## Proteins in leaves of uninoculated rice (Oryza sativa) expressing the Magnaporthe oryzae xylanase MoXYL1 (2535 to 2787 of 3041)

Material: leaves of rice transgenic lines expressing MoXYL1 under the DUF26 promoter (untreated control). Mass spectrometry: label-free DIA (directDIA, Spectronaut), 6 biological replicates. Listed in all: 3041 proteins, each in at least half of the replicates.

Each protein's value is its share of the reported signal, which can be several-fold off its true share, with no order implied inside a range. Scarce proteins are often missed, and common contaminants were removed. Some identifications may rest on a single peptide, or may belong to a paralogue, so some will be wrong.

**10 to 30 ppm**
- AGO13/MEL1 Protein argonaute 13
- AP2-1 APETALA2-like protein 1
- ASB1 Anthranilate synthase beta subunit 1, chloroplastic
- AT4 Acyl transferase 4
- BGLU32/BGLU33 Beta-glucosidase 32
- CBL3/CBL6/CBL2 Calcineurin B-like protein 3
- CC-1 Cytochrome c
- CIN4 Beta-fructofuranosidase, insoluble isoenzyme 4
- CLPD2 Chaperone protein ClpD2, chloroplastic
- CML24 Probable calcium-binding protein CML24
- CPK3 Calcium-dependent protein kinase 3
- CYP71Z6 Ent-isokaurene C2/C3-hydroxylase
- CYP71Z7 Ent-cassadiene hydroxylase
- DGK1 Diacylglycerol kinase 1
- DRB4 Double-stranded RNA-binding protein 4
- FH14 Formin-like protein 14
- FIE2 Polycomb group protein FIE1
- FOR1 Polygalacturonase inhibitor 1
- FTIP7 FT-interacting protein 7
- GOS2 Protein translation factor SUI1 homolog
- HAK2 Probable potassium transporter 2
- HD6 Inactive casein kinase II subunit alpha-2
- HRD3 ERAD-associated E3 ubiquitin-protein ligase component HRD3
- HSP18.9 18.9 kDa heat shock protein
- HXK7 Hexokinase-7
- IRL3 Plant intracellular Ras-group-related LRR protein 3
- KIN7D Kinesin-like protein KIN-7D, chloroplastic
- KSL10 Ent-sandaracopimara-8(14),15-diene synthase, chloroplastic
- LAC24 Laccase-24
- LOC_Os03g02390 Mitochondrial import inner membrane translocase subunit Tim17 family protein, expressed
- LOC_Os03g02710 Hydroxymethylglutaryl-CoA synthase
- LOC_Os03g03570 non-specific serine/threonine protein kinase
- LOC_Os03g03870 Bromodomain containing protein, expressed
- LOC_Os03g03920 Ubiquitin family protein, expressed
- LOC_Os03g05470 non-specific serine/threonine protein kinase
- LOC_Os03g05830 Transposon protein, putative, CACTA, En/Spm sub-class, expressed
- LOC_Os03g06139 ABC transporter family protein, putative, expressed
- LOC_Os03g06880 Os03g0164700 protein
- LOC_Os03g08140 Os03g0179000 protein
- LOC_Os03g08380 ABC transporter family protein, expressed
- LOC_Os03g08630 Dihydrokaempferol 4-reductase, putative, expressed
- LOC_Os03g08810 Expressed protein
- LOC_Os03g09080 ubiquitinyl hydrolase 1
- LOC_Os03g09110 Mitochondrial carrier protein, expressed
- LOC_Os03g09860 Acetyltransferase, GNAT family protein, expressed
- LOC_Os03g10070 TFIIB-related protein, putative, expressed
- LOC_Os03g11300 Expressed protein
- LOC_Os03g11910 DnaK protein, expressed
- LOC_Os03g13760 Small nuclear ribonucleoprotein Sm D3
- LOC_Os03g13930 Os03g0242900 protein
- LOC_Os03g15540 HEAT repeat family protein, expressed
- LOC_Os03g15860 Os03g0265300 protein
- LOC_Os03g17300 Os03g0281500 protein
- LOC_Os03g17950 Expressed protein
- LOC_Os03g18080 Transmembrane protein G5p, putative, expressed
- LOC_Os03g18180 Os03g0292800 protein
- LOC_Os03g19870 GPN-loop GTPase
- LOC_Os03g20530 Expressed protein
- LOC_Os03g20760 Os03g0323900 protein
- LOC_Os03g21640 Expressed protein
- LOC_Os03g22560 Expressed protein
- LOC_Os03g24339 PWWP domain containing protein, expressed
- LOC_Os03g27120 ICE-like protease p20 domain containing protein, expressed
- LOC_Os03g27250 Os03g0389900 protein
- LOC_Os03g27480 Carboxypeptidase
- LOC_Os03g27820 Expressed protein
- LOC_Os03g30130 MAP3K-like protein kinase, putative, expressed
- LOC_Os03g31594 JmjC domain containing protein, expressed
- LOC_Os03g32050 Peroxidase 2, putative, expressed
- LOC_Os03g38930 Glycosyltransferase
- LOC_Os03g39830 Expressed protein
- LOC_Os03g40020 DEAD/DEAH box helicase family protein, putative, expressed
- LOC_Os03g43360 Zinc finger, C3HC4 type (RING finger) containing protein
- LOC_Os03g43420 Os03g0633900 protein
- LOC_Os03g43800 DIRP family protein, expressed
- LOC_Os03g46330 Pattern formation protein EMB30, putative, expressed
- LOC_Os03g48110 Expressed protein
- LOC_Os03g50130 MAPEG family protein, expressed
- LOC_Os03g51020 Protein kinase, putative, expressed
- LOC_Os03g52090 Calcium-transporting ATPase
- LOC_Os03g53140 Protein transport protein SEC23
- LOC_Os03g53660 Myosin family protein, putative, expressed
- LOC_Os03g54900 non-specific serine/threonine protein kinase
- LOC_Os03g55310 Os03g0761000 protein
- LOC_Os03g56300 NADH-ubiquinone oxidoreductase 23 kDa subunit, mitochondrial, putative, expressed
- LOC_Os03g56360 Transposon protein, putative, Mutator sub-class
- LOC_Os03g56630 Protein FAR1-RELATED SEQUENCE
- LOC_Os03g57070 Amine oxidase, putative, expressed
- LOC_Os03g57130 Cell differentiation protein rcd1, putative, expressed
- LOC_Os03g58010 Acetyltransferase, GNAT family protein, expressed
- LOC_Os03g58740 Expressed protein
- LOC_Os03g58960 S-acyltransferase
- LOC_Os03g59450 Os03g0809100 protein
- LOC_Os03g61010 non-specific serine/threonine protein kinase
- LOC_Os03g61030 KOW motif family protein, expressed
- LOC_Os03g61470 Expressed protein
- LOC_Os03g61670 Calreticulin
- LOC_Os03g61720 Acyltransferase family protein, expressed
- LOC_Os03g61810 Guanine deaminase, putative, expressed
- LOC_Os03g63360 Expressed protein
- LOC_Os03g63670 Expressed protein
- LOC_Os03g64280 Oxidoreductase, 2OG-Fe oxygenase family protein, expressed
- LOC_Os10g02000 Transferase family protein
- LOC_Os10g04730 Os10g0136500 protein
- LOC_Os10g08570 RNA recognition motif family protein, expressed
- LOC_Os10g13940 Protein DETOXIFICATION
- LOC_Os10g21020 UMUC-like DNA repair family protein, putative
- LOC_Os10g22070 Glutathione S-transferase
- LOC_Os10g23100 Os10g0377400 protein
- LOC_Os10g23220 Expressed protein
- LOC_Os10g27060 Os10g0410700 protein
- LOC_Os10g29560 Transposon protein, putative, CACTA, En/Spm sub-class, expressed
- LOC_Os10g30560 Glycosyltransferase
- LOC_Os10g30600 non-specific serine/threonine protein kinase
- LOC_Os10g33210 Os10g0470700 protein
- LOC_Os10g34590 RING-type E3 ubiquitin transferase
- LOC_Os10g34710 Myosin head family protein, expressed
- LOC_Os10g34910 Os10g0490800 protein
- LOC_Os10g35380 Expressed protein
- LOC_Os10g37410 Os10g0518100 protein
- LOC_Os10g37430 Expressed protein
- LOC_Os10g40390 GRAS family transcription factor containing protein, expressed
- LOC_Os10g41110 Autophagocytosis associated protein, N-terminal domain containing protein
- LOC_Os11g04660 Strictosidine synthase family protein
- LOC_Os11g05130 PHD-finger family protein, expressed
- LOC_Os11g05370 Ribosomal protein L24, putative
- LOC_Os11g05400 Purple acid phosphatase
- LOC_Os11g05870 Harpin-induced protein 1 containing protein, expressed
- LOC_Os11g07960 Transferase family protein, expressed
- LOC_Os11g08980 chloroplast protein-transporting ATPase
- LOC_Os11g13420 RNase3 domain containing protein, expressed
- LOC_Os11g19210 Beta-D-xylosidase
- LOC_Os11g29900 Expressed protein
- LOC_Os11g30560 Oxidoreductase, short chain dehydrogenase/reductase family protein, expressed
- LOC_Os11g34320 Uvb-resistance protein uvr8, possible, putative, expressed
- LOC_Os11g35220 Os11g0555600 protein
- LOC_Os11g35320 BSD domain containing protein, expressed
- LOC_Os11g38020 Os11g0592700 protein
- LOC_Os11g38580 Leucine Rich Repeat family protein, expressed
- LOC_Os11g39370 non-specific serine/threonine protein kinase
- LOC_Os11g40070 Expressed protein
- LOC_Os11g40500 Os11g0620000 protein
- LOC_Os11g41140 RING-type E3 ubiquitin transferase
- LOC_Os11g42540 Oxidoreductase, aldo/keto reductase family protein, expressed
- LOC_Os11g44940 Os11g0673100 protein
- LOC_Os11g45908 Retrotransposon protein, putative, unclassified
- LOC_Os11g47290 Leucine Rich Repeat family protein
- LOC_Os12g03070 FHA domain containing protein, expressed
- LOC_Os12g04750 Expressed protein
- LOC_Os12g05600 Hydrolase, alpha/beta fold family protein, putative, expressed
- LOC_Os12g07120 GATA zinc finger family protein, expressed
- LOC_Os12g07300 Expressed protein
- LOC_Os12g07730 SWIRM domain containing protein, expressed
- LOC_Os12g08180 non-specific serine/threonine protein kinase
- LOC_Os12g09610 CCR4-NOT transcription complex subunit 11
- LOC_Os12g10700 Expressed protein
- LOC_Os12g13150 Expressed protein
- LOC_Os12g13950 DNA polymerase alpha subunit B
- LOC_Os12g17830 Expressed protein
- LOC_Os12g19040 Expressed protein
- LOC_Os12g22284 ABC-2 type transporter family protein, expressed
- LOC_Os12g23280 Heavy metal-associated domain containing protein, expressed
- LOC_Os12g25490 acetylserotonin O-methyltransferase
- LOC_Os12g32980 OBERON-like protein
- LOC_Os12g37060 Expressed protein
- LOC_Os12g37570 non-specific serine/threonine protein kinase
- LOC_Os12g37640 Metallopeptidase family M24 containing protein, expressed
- LOC_Os12g37939 Os12g0566900 protein
- LOC_Os12g38380 Os12g0571900 protein
- LOC_Os12g39380 Os12g0583500 protein
- LOC_Os12g40530 Os12g0597300 protein
- LOC_Os12g42810 COP9 signalosome complex subunit 6
- LOGL1 Probable cytokinin riboside 5'-monophosphate phosphoribohydrolase LOGL1
- LOGL4 Probable cytokinin riboside 5'-monophosphate phosphoribohydrolase LOG4
- LOX1.1 Linoleate 9S-lipoxygenase 2
- MGD2 Probable monogalactosyldiacylglycerol synthase 2, chloroplastic
- ML4 Protein MEI2-like 4
- ML5 Protein MEI2-like 5
- MON1 Vacuolar fusion protein MON1 homolog
- MPK14 Mitogen-activated protein kinase 14
- MPK3/MPK4 Mitogen-activated protein kinase 3
- NLP3 Protein NLP3
- OBGM Probable GTP-binding protein OBGM, mitochondrial
- Os01g0651800 Phospholipase A1-II 3
- Os01g0851400 Putative ataxin-3 homolog
- Os01g0856500/Os05g0447200 Auxin transporter-like protein 1
- Os02g0150100 DEAD-box ATP-dependent RNA helicase 35A
- Os02g0177700 CASP-like protein 2C2
- Os02g0636300 DEAD-box ATP-dependent RNA helicase 47A
- Os02g0799000 Probable protein phosphatase 2C 27
- Os04g0117600 tRNA-dihydrouridine(47) synthase [NAD(P)(+)]-like
- Os04g0339400 Probable aldo-keto reductase 3
- Os04g0530600 Thioredoxin M2, chloroplastic
- Os04g0617900 Germin-like protein 4-1
- Os05g0344400 CASP-like protein 4B4
- Os06g0246500 Pyruvate dehydrogenase E1 component subunit alpha-2, mitochondrial
- Os06g0320000 Thioredoxin-like protein Clot
- Os07g0566200 Probable protein phosphatase 2C 64
- Os08g0491700 Putative zinc finger CCCH domain-containing protein 57
- Os09g0401200 TPR repeat-containing thioredoxin TDX
- Os09g0520700 DEAD-box ATP-dependent RNA helicase 7
- Os12g0616900 Pyruvate dehydrogenase E1 component subunit beta-3, chloroplastic
- P58B/P58A DnaJ protein P58IPK homolog B
- PAO3 Polyamine oxidase 3
- PHT1 Putrescine hydroxycinnamoyltransferase 1
- PUB12 U-box domain-containing protein 12
- RDR1 Probable RNA-dependent RNA polymerase 1
- RPA1A Replication protein A 70 kDa DNA-binding subunit A
- RPA3 Replication protein A 14 kDa subunit
- RPL18A Large ribosomal subunit protein eL20
- SAT5 Probable serine acetyltransferase 5
- SCAMP4 Secretory carrier-associated membrane protein 4
- SDC1 Serine decarboxylase 1
- SWEET2A Bidirectional sugar transporter SWEET2a
- TAF1 Transcription initiation factor TFIID subunit 1
- TOM20 Probable mitochondrial import receptor subunit TOM20
- TPK1 Thiamine pyrophosphokinase 1
- TUBA Tubulin alpha-2 chain
- XOAT1 Xylan O-acetyltransferase 1

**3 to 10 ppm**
- CAMK1 Calcium/calmodulin-dependent serine/threonine-protein kinase 1
- CPK18 Calcium-dependent protein kinase 18
- GF14B 14-3-3-like protein GF14-B
- GH3.2 Probable indole-3-acetic acid-amido synthetase GH3.2
- GLDH2 L-galactono-1,4-lactone dehydrogenase 2, mitochondrial
- LOC_Os03g02020 Expressed protein
- LOC_Os03g02540 COP9 signalosome complex subunit 1, putative, expressed
- LOC_Os03g03290 Os03g0124300 protein
- LOC_Os03g03410 non-specific serine/threonine protein kinase
- LOC_Os03g11240 Nucleotidyltransferase domain containing protein, expressed
- LOC_Os03g15010 Transposon protein, putative, unclassified, expressed
- LOC_Os03g18830 Os03g0300200 protein
- LOC_Os03g20570 Cytidine and deoxycytidylate deaminase zinc-binding region family protein, expressed
- LOC_Os03g46910 Pyruvate kinase
- LOC_Os03g52794 non-specific serine/threonine protein kinase
- LOC_Os03g56270 non-specific serine/threonine protein kinase
- LOC_Os03g57280 tRNA (guanine(26)-N(2))-dimethyltransferase
- LOC_Os03g57790 E2 ubiquitin-conjugating enzyme
- LOC_Os10g18820 Dirigent protein
- LOC_Os10g37690 Inner membrane protein OXA1-like, mitochondrial, putative, expressed
- LOC_Os11g01590 Major Facilitator Superfamily protein, expressed
- LOC_Os11g08090 C2 domain, putative
- LOC_Os12g04930 Os12g0143200 protein
- LOC_Os12g34880 Expressed protein
- LOC_Os12g38970 Leo1, expressed
- LOC_Os12g42140 G-patch domain containing protein, expressed
- LOC_Os12g42730 Mov34/MPN/PAD-1 family protein, expressed
- LOC_Os12g44130 Expressed protein
- MRS2-F Magnesium transporter MRS2-F
- Os01g0952100 Germin-like protein 1-4
- Os04g0175900 Probable inactive methyltransferase Os04g0175900
- Os06g0144800 Translation factor GUF1 homolog, mitochondrial
- Os07g0613300 Exportin-T
- Os08g0135800 Zinc finger CCCH domain-containing protein 55